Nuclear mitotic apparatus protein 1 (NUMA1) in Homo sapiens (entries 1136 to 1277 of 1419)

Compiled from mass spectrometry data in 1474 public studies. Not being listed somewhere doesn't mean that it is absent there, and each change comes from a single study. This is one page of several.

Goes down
  periprosthetic joint infection vs non-infectious arthroplasty failure [sonicate fluid from arthroplasty components removed at revision surgery from people]: 2.6× (n=24)
  day 90 vs day 60 [intact dorsal forebrain-enriched telencephalic organoids grown from human H9 embryonic stem cells]: 1.3× (n=3)
  hypospermatogenesis vs obstructive azoospermia with normal spermatogenesis [formalin-fixed paraffin-embedded testis biopsies from men with azoospermia]: 2.7× (n=9)
  Sertoli cell only syndrome vs obstructive azoospermia with normal spermatogenesis [formalin-fixed paraffin-embedded testis biopsies from men with azoospermia]: 8.4× (n=9)
  CPSF6 knockdown vs non-silencing control, both at 32 °C [human U-2 OS osteosarcoma cells]: 1.5× (n=4)
  TBXT-inhibiting DARPin D4 vs control DARPin E3_5, both with non-targeting sgRNA [human UM-Chor1 chordoma cells expressing Cas9]: 1.5× (n=3)
  severe obesity vs non-obese controls [visceral abdominal adipose tissue of adults]: 1.8× (n=16)
  etoposide-resistant WERI-ETOR vs parental WERI-RB1 [human WERI-RB1 retinoblastoma cells]: 2.1× (n=5)
  aging vs control [human WI-38 fibroblast cells]: 2.6×

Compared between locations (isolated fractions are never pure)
  embryonal carcinoma cells vs foreskin fibroblasts [Homo sapiens]: 1.7× lower (n=3)
  late vs early endosomes, infected without amphotericin B [Homo sapiens A549 cells]: 1.7× higher (n=3)
  primary adipocytes vs stromal vascular fraction [Homo sapiens]: 4× lower (n=7)
  blood outgrowth endothelial cells vs umbilical vein endothelial cells, both untreated [Homo sapiens]: 1.7× lower (n=3)
  immune-enriched vs tumor-enriched cellular neighborhood [archival FFPE triple-negative breast cancer tissue, laser-microdissected cellular neighborhoods]: 1.7× lower (n=4)
  P2 subpopulation vs unfractionated bulk sEVs [Homo sapiens cardiac progenitor cells extracellular vesicles]: 3.3× higher (n=4)
  nucleus vs cytosol, resting cells [Homo sapiens CD4+ T cells]: 7.8× higher (n=3)
  CD8+ T cells vs B cells [Homo sapiens]: 1.5× lower (n=4)
  nucleus vs cytoplasm in mock-infected cells [Homo sapiens cultured cells]: 120× higher (n=4)
  exomeres vs extracellular vesicle pellet, 2D culture [conditioned medium of human DiFi colorectal cancer cells]: 22× higher (n=3)
  supermeres vs extracellular vesicle pellet, 2D culture [conditioned medium of human DiFi colorectal cancer cells]: 73× higher (n=3)
  supermeres vs extracellular vesicle pellet, 3D culture [conditioned medium of human DiFi colorectal cancer cells]: 6.6× higher (n=3)
  fibroblasts vs embryonic stem cells [Homo sapiens]: 2.1× higher (n=3)
  fibroblasts vs iPSCs [Homo sapiens]: 1.3× higher (n=3)
  nuclear vs cytoplasmic fraction, mock-infected [Homo sapiens foreskin fibroblasts]: 69× higher (n=3)
  tumor cell regions vs cancer-associated fibroblast regions [Homo sapiens]: 1.6× lower (n=3)
  nuclear fraction vs cytoplasmic fraction [Homo sapiens HEK293F cells]: 50× higher (n=4)
  HLE cells vs PH5CH hepatocytes [Homo sapiens]: 1.6× higher (n=3)
  HT-29 cells vs iPSCs [Homo sapiens]: 1.6× higher (n=3)
  Huh-7 Lunet hepatoma cells vs HEK293 cells [Homo sapiens]: 2.9× lower (n=4)
  HUVECs vs iPSCs [Homo sapiens]: 4× lower (n=3)
  neurites vs somata, wild-type ZNF804A [Homo sapiens iPSC-derived cortical neurons]: 2.9× lower (n=5)
  CD44-negative GLAST-negative oligodendrocyte-like cells vs CD44-positive GLAST-positive astrocyte-like cells [sorted cells of the IDH1-mutant astrocytoma-derived line LGG275 after growth factor withdrawal]: 2.1× higher (n=3)
  liver sinusoidal endothelial cells vs hepatocytes [Homo sapiens]: 1.8× higher (n=3)
  low-density vs normal-density neutrophils, both after surgery [Homo sapiens]: 1.9× higher (n=4)
  MCF-7 vs HEK293 cells [Homo sapiens]: 1.8× higher (n=3)
  MoVes vs small EVs [extracellular vesicles from human MDA-MB-231 breast cancer cells]: 4× lower (n=3)
  extracellular vesicle fraction vs soluble factor fraction [serum-free conditioned medium of human MRC5 lung fibroblasts]: 7.9× higher (n=5)
  nucleus vs whole cell input [human neural stem cells]: 2.6× higher (n=4)
  nucleus vs cytosol [human neural stem cells]: 2.9× higher (n=4)
  hSYN1::dTomato+ neurons vs SOX2::EGFP+ progenitors at day 60 [Homo sapiens]: 1.4× lower (n=3)
  hSYN1::dTomato+ neurons vs SOX2::EGFP+ progenitors at day 90 [Homo sapiens]: 1.4× lower (n=3)
  stroma vs tumor epithelium [Homo sapiens]: 3.3× lower (n=15)
  RS4;11 B-ALL cells vs EBV B lymphoblastoid cells [Homo sapiens cell surface]: 3.7× higher (n=3)
  SCC-25 cells vs HSC-6 cells [Homo sapiens]: 1.9× higher (n=3)
  tumor cell compartment vs stroma compartment, primary tumor [Homo sapiens]: 6.9× higher (n=12)
  small extracellular vesicles vs cell lysate [human SW480 colorectal cancer cells]: quantified only in SW480 lysate (n=3)
  small membrane-bound remnants vs cell lysate [human SW480 colorectal cancer cells]: 2.4× lower (n=3)
  fibroblast-like synoviocytes vs mesenchymal stromal cells [Homo sapiens]: 1.7× higher (n=5)
  extruded nanovesicles vs whole cell lysate [Homo sapiens trophectoderm stem cells]: 3.7× lower (n=5)
  whole adipose tissue vs stromal vascular fraction [Homo sapiens]: 1.8× lower (n=7)
  white matter vs cortex in control brain [laser-microdissected formalin-fixed post-mortem human brain tissue]: 8.7× higher (n=3)

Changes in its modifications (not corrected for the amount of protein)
  K1121 acetylation (Q14980): MS-275 (3 µM, 24 h) vs untreated [human HAP1 cells]: 1.4× lower (n=3)
  K1511 ubiquitylation (GlyGly on lysine) (Q14980): atrial fibrillation vs sinus rhythm [left atrial appendage tissue of patients undergoing cardiac valve surgery]: 2.1× lower (n=3)
  K1624 acetylation (Q14980): MS-275 (3 µM, 24 h) vs untreated [human HAP1 cells]: 1.3× lower (n=3)
  K1699 acetylation (Q14980): MS-275 (3 µM, 24 h) vs untreated [human HAP1 cells]: 1.4× lower (n=3)
  K306 acetylation (Q14980): MS-275 (3 µM, 24 h) vs untreated [human HAP1 cells]: 1.3× lower (n=3)
  K373 acetylation (Q14980): MS-275 (3 µM, 24 h) vs untreated [human HAP1 cells]: 1.3× lower (n=3)
  S1225 phosphorylation (Q14980): 30 min anti-IgM stimulation vs unstimulated, both with DMSO solvent [human BL-2 Burkitt lymphoma cells]: 1.5× higher (n=2)
  S1225 phosphorylation (Q14980): osimertinib-resistant AZR4 vs sensitive parental, both treated with 50 nM osimertinib for 1 h [human H1975 lung adenocarcinoma cells]: 2.8× higher (n=3)
  S1225 phosphorylation (Q14980): cisplatin for 24 h vs untreated, V5-CT45 cells [human OVCAR5 ovarian cancer cells]: quantified only in CT45 cisplatin 24h (n=4)
  S1225 phosphorylation (Q14980): copanlisib plus subasumstat (24 h) vs vehicle control (24 h) [human pancreatic ductal adenocarcinoma cells]: 1.8× higher (n=3)
  S1225 phosphorylation (Q14980): okadaic acid vs untreated [human retinal pigment epithelial cells]: 2.7× higher (n=3)
  S169 phosphorylation (Q14980): CT45 siRNA vs control siRNA, untreated [human 59M ovarian cancer cells]: 1.7× lower (n=4)
  S169 phosphorylation (Q14980): 10% serum (10 min) vs untreated [human cardiac myocytes (HCM) in culture]: 2.2× lower (n=4)
  S169 phosphorylation (Q14980): USP7 inhibitor (2 h) vs untreated [human retinal pigment epithelial cells]: 1.7× lower (n=3)
  S169 phosphorylation (Q14980): USP7 inhibitor (4 h) vs untreated [human retinal pigment epithelial cells]: 1.6× lower (n=2)
  S169 phosphorylation (Q14980): okadaic acid vs untreated [human retinal pigment epithelial cells]: 1.3× lower (n=3)
  S169 phosphorylation (Q14980): DYRK1B-SFB overexpression (doxycycline, 36 h) vs DYRK1B control line [human RPE1 epithelial cells]: 1.3× lower (n=2)
  S169 phosphorylation (Q14980): 8 days vs 0 min of differentiation [human pluripotent stem cells differentiating into cerebral organoids]: 1.3× lower (n=4)
  S169 phosphorylation (Q14980): LB-100 (4 µM, 12 h) vs untreated [human SW-480 colorectal adenocarcinoma cells]: 1.6× lower (n=4)
  S1721 phosphorylation (Q14980): copanlisib (24 h) vs vehicle control (24 h) [human pancreatic ductal adenocarcinoma cells]: 2.4× lower (n=3)
  S1721 phosphorylation (Q14980): copanlisib plus subasumstat (24 h) vs vehicle control (24 h) [human pancreatic ductal adenocarcinoma cells]: 2.3× lower (n=3)
  S1724 phosphorylation (Q14980): MRTX1257 (24 h) vs DMSO [human MIA PaCa-2 pancreatic cancer cells]: 1.5× lower (n=4)
  S1728 phosphorylation (Q14980): 10% serum (10 min) vs untreated [human MIA PaCa-2 cells]: 22× lower (n=4)
  S1741 phosphorylation (A0A087WY61): DYRK1A(WT)-SFB overexpression vs parental [human RPE-1 retinal pigment epithelial cells]: 1.4× lower (n=4)
  S1757 phosphorylation (Q14980): 10% serum (10 min) vs untreated [human cardiac myocytes (HCM) in culture]: 1.7× higher (n=4)
  S1757 phosphorylation (Q14980): osimertinib-resistant AZR3 vs sensitive parental, both treated with 50 nM osimertinib for 1 h [human H1975 lung adenocarcinoma cells]: 1.9× lower (n=3)
  S1757 phosphorylation (Q14980): osimertinib-resistant AZR4 vs sensitive parental, both treated with 50 nM osimertinib for 1 h [human H1975 lung adenocarcinoma cells]: 1.8× lower (n=3)
  S1757 phosphorylation (Q14980): MRTX1257 (72 h) vs DMSO [human NCI-H358 lung cancer cells]: 1.3× higher (n=4)
  S1757 phosphorylation (Q14980): advanced heart failure vs non-failing control [left ventricle myocardium of adult humans]: 1.6× higher (n=8)
  S1757 phosphorylation (Q14980): cardiac progenitor cell EVs (30 min) vs PBS [human HMEC-1 microvascular endothelial cells]: 1.6× higher (n=3)
  S1757 phosphorylation (Q14980): calcium ionophore-derived EVs (30 min) vs PBS [human HMEC-1 microvascular endothelial cells]: 1.7× higher (n=3)
  S1757 phosphorylation (Q14980): activation for 6 h vs unstimulated [human Jurkat T cells]: 1.5× higher (n=3)
  S1757 phosphorylation (Q14980): differentiated adipocytes (solvent) vs preadipocytes [differentiated human SGBS adipocytes at day 12 vs human SGBS preadipocytes]: 1.6× higher (n=4)
  S1757 phosphorylation (Q14980): SCF (8 min) vs untreated [human skin-derived mast cells cultured from skin]: 2.3× higher (n=3)
  S1757 phosphorylation (Q14980): SCF (30 min) vs untreated [human skin-derived mast cells cultured from skin]: 2.3× higher (n=3)
  S1757 phosphorylation (Q14980): SCF (8 min) vs untreated [human skin-derived mast cells cultured from foreskin tissue]: 2.3× higher (n=3)
  S1757 phosphorylation (Q14980): SCF (30 min) vs untreated [human skin-derived mast cells cultured from foreskin tissue]: 2.3× higher (n=3)
  S1769 phosphorylation (Q14980): activation for 15 min vs unstimulated [human Jurkat T cells]: 3.1× lower (n=3)
  S1769 phosphorylation (Q14980): MRTX1257 (24 h) vs DMSO [human MIA PaCa-2 pancreatic cancer cells]: 1.3× lower (n=4)
  S1769 phosphorylation (Q14980): okadaic acid vs untreated [human retinal pigment epithelial cells]: 2.2× higher (n=3)
  S1789 phosphorylation (Q14980): Salmonella infection (30 min) vs uninfected [human HCT116 cells]: 1.8× lower (n=3)
  S1789 phosphorylation (Q14980): cisplatin for 24 h vs untreated, V5-CT45 cells [human OVCAR5 ovarian cancer cells]: 6.1× higher (n=4)
  S1789 phosphorylation (Q14980): vvDD-IL2 vaccinia virus infection vs mock [human PANC-1 pancreatic carcinoma cells]: 2× higher (n=4)
  S1789 phosphorylation (Q14980): USP7 inhibitor (2 h) vs untreated [human retinal pigment epithelial cells]: 1.5× lower (n=3)
  S1789 phosphorylation (Q14980): USP7 inhibitor (4 h) vs untreated [human retinal pigment epithelial cells]: 2.1× lower (n=2)
  S1789 phosphorylation (Q14980): okadaic acid vs untreated [human retinal pigment epithelial cells]: 1.4× higher (n=3)
  S1789 phosphorylation (Q14980): 4 days vs 0 min of differentiation [human pluripotent stem cells differentiating into cerebral organoids]: 1.4× higher (n=4)
  S1792 phosphorylation (Q14980): cisplatin for 24 h vs untreated, V5 control cells [human OVCAR5 ovarian cancer cells]: 5.5× higher (n=4)
  S1792 phosphorylation (Q14980): cisplatin for 24 h vs untreated, V5-CT45 cells [human OVCAR5 ovarian cancer cells]: 4.3× higher (n=4)
  S1800 phosphorylation (Q14980): 10% serum (10 min) vs untreated [human HaCaT cells]: 1.8× lower (n=4)
  S1800 phosphorylation (Q14980): 10% serum (10 min) vs untreated [human ML-1 cells]: 1.8× lower (n=4)
  S1800 phosphorylation (Q14980): cisplatin for 24 h vs untreated, V5 control cells [human OVCAR5 ovarian cancer cells]: 2.6× higher (n=4)
  S1800 phosphorylation (Q14980): cisplatin for 24 h vs untreated, V5-CT45 cells [human OVCAR5 ovarian cancer cells]: 4.1× higher (n=4)
  S1800 phosphorylation (Q14980): vvDD-IL2 vaccinia virus infection vs mock [human PANC-1 pancreatic carcinoma cells]: 1.7× lower (n=4)
  S1800 phosphorylation (Q14980): 8 days vs 0 min of differentiation [human pluripotent stem cells differentiating into cerebral organoids]: 1.6× lower (n=4)
  S1830 phosphorylation (Q14980): 30 min anti-IgM stimulation vs unstimulated, both with DMSO solvent [human BL-2 Burkitt lymphoma cells]: 1.4× lower (n=2)
  S1830 phosphorylation (Q14980): 10% serum (10 min) vs untreated [human DLD-1 cells]: 1.8× higher (n=4)
  S1830 phosphorylation (Q14980): 10% serum (10 min) vs untreated [human HaCaT cells]: 1.7× higher (n=4)
  S1830 phosphorylation (Q14980): okadaic acid vs untreated [human retinal pigment epithelial cells]: 2.5× higher (n=3)
  S1831 phosphorylation (A0A087WY61): DYRK1A(WT)-SFB overexpression vs parental [human RPE-1 retinal pigment epithelial cells]: 2.1× lower (n=4)
  S1831 phosphorylation (A0A087WY61): kinase-dead DYRK1A(K188R)-SFB vs wild-type DYRK1A-SFB overexpression [human RPE-1 retinal pigment epithelial cells]: 1.8× higher (n=4)
  S1834 phosphorylation (Q14980): HBSS starvation (1 h) vs fed DMEM [human A549 cells]: 3× lower (n=6)
  S1834 phosphorylation (Q14980): copanlisib plus subasumstat (24 h) vs vehicle control (24 h) [human pancreatic ductal adenocarcinoma cells]: 2.1× lower (n=3)
  S1834 phosphorylation (Q14980): okadaic acid vs untreated [human retinal pigment epithelial cells]: 1.8× higher (n=3)
  S1834 phosphorylation (Q14980): 4 days vs 0 min of differentiation [human pluripotent stem cells differentiating into cerebral organoids]: 1.4× lower (n=4)
  S1834 phosphorylation (Q14980): 8 days vs 0 min of differentiation [human pluripotent stem cells differentiating into cerebral organoids]: 1.8× lower (n=4)
  S1834 phosphorylation (Q14980): ionizing irradiation vs untreated, RNA-Bee lysis [human U2OS osteosarcoma cells]: 2.1× lower (n=3)
  S1840 phosphorylation (Q14980): 10% serum (10 min) vs untreated [human ML-1 cells]: 1.9× higher (n=4)
  S1840 phosphorylation (Q14980): copanlisib plus subasumstat (24 h) vs vehicle control (24 h) [human pancreatic ductal adenocarcinoma cells]: 1.7× lower (n=3)
  S1840 phosphorylation (Q14980): USP7 inhibitor (4 h) vs untreated [human retinal pigment epithelial cells]: 1.4× higher (n=2)
  S1840 phosphorylation (Q14980): okadaic acid vs untreated [human retinal pigment epithelial cells]: 2.6× higher (n=3)
  S1840 phosphorylation (Q14980): 8 days vs 0 min of differentiation [human pluripotent stem cells differentiating into cerebral organoids]: 1.4× lower (n=4)
  S1846 phosphorylation (A0A087WY61): lapatinib (24 h) vs DMSO [human OE19 oesophageal adenocarcinoma cells]: 2.3× higher (n=3)
  S1847 phosphorylation (Q14980): activation for 15 min vs unstimulated [human Jurkat T cells]: 1.9× lower (n=3)
  S1847 phosphorylation (Q14980): cisplatin for 24 h vs untreated, V5-CT45 cells [human OVCAR5 ovarian cancer cells]: quantified only in CT45 untreated (n=4)
  S1847 phosphorylation (Q14980): USP7 inhibitor (2 h) vs untreated [human retinal pigment epithelial cells]: 1.9× higher (n=3)
  S1847 phosphorylation (Q14980): USP7 inhibitor (4 h) vs untreated [human retinal pigment epithelial cells]: 2.1× higher (n=2)
  S1847 phosphorylation (Q14980): okadaic acid vs untreated [human retinal pigment epithelial cells]: 3.4× higher (n=3)
  S1853 phosphorylation (Q14980): 30 min anti-IgM stimulation vs unstimulated, both with DMSO solvent [human BL-2 Burkitt lymphoma cells]: 1.8× lower (n=2)
  S1853 phosphorylation (Q14980): 10% serum (10 min) vs untreated [human HaCaT cells]: 1.8× higher (n=4)
  S1853 phosphorylation (Q14980): cisplatin for 24 h vs untreated, V5 control cells [human OVCAR5 ovarian cancer cells]: 1.5× lower (n=4)
  S1853 phosphorylation (Q14980): cisplatin for 24 h vs untreated, V5-CT45 cells [human OVCAR5 ovarian cancer cells]: 2.1× lower (n=4)
  S1853 phosphorylation (Q14980): USP7 inhibitor (2 h) vs untreated [human retinal pigment epithelial cells]: 1.5× lower (n=3)
  S1853 phosphorylation (Q14980): USP7 inhibitor (4 h) vs untreated [human retinal pigment epithelial cells]: 1.5× lower (n=2)
  S1853 phosphorylation (Q14980): okadaic acid vs untreated [human retinal pigment epithelial cells]: 3.1× higher (n=3)
  S1853 phosphorylation (Q14980): LB-100 (4 µM, 12 h) vs untreated [human SW-480 colorectal adenocarcinoma cells]: quantified only in untreated (n=4)
  S1856 phosphorylation (Q14980): activation for 15 min vs unstimulated [human Jurkat T cells]: 2.2× lower (n=3)
  S1856 phosphorylation (Q14980): activation for 18 h vs unstimulated [human Jurkat T cells]: 1.8× lower (n=3)
  S1856 phosphorylation (Q14980): cisplatin for 24 h vs untreated, V5-CT45 cells [human OVCAR5 ovarian cancer cells]: 1.7× higher (n=4)
  S1856 phosphorylation (Q14980): USP7 inhibitor (4 h) vs untreated [human retinal pigment epithelial cells]: 1.3× higher (n=2)
  S1856 phosphorylation (Q14980): okadaic acid vs untreated [human retinal pigment epithelial cells]: 3× higher (n=3)